== RAB2A, member RAS onco family (RAB2A), Felis catus ==

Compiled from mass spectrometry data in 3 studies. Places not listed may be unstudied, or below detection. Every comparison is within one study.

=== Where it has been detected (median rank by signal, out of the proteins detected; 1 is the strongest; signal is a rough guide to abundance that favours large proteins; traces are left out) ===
oocytes — #210 of 3200 (1 study)
blood serum — #390 of 1600 (1 study)
connective tissue — #470 of 1800 (1 study)
skeletal muscle — #780 of 2100 (1 study)